== CDGSH iron-sulfur domain-containing protein 2 (CISD2), Bos taurus [Q05B71] ==

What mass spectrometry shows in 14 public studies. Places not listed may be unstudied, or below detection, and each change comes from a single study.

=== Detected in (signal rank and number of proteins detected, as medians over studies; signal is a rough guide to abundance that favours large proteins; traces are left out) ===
• testis	#490 of 4400 (1 study)
• liver	#340 of 720 (1 study)
• myoblasts	#1100 of 4800 (1 study)
• 8-12 cell embryo	#650 of 1600 (1 study)
• 4-6 cell embryo	#700 of 1600 (1 study)
• embryo	#870 of 1700 (1 study)
• anterior pituitary	#1300 of 3800 (1 study)
• cumulus cells	#1100 of 2100 (1 study)
• kidney	#1700 of 5200 (1 study)
• arcuate nucleus	#1600 of 4300 (1 study)
• MDBK cells (Bos taurus with Caprine alphaherpesvirus 1)	#1400 of 3100 (1 study)
• rumen epithelium	#1500 of 3000 (1 study)
• MDBK cells	#1500 of 3100 (1 study)
• sperm	#1600 of 2500 (1 study)
• granulosa cells	#2100 of 4100 (1 study)

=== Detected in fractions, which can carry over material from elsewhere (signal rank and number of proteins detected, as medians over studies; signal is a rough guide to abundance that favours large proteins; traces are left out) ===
• rod outer segments, membranes	#630 of 2900 (1 study)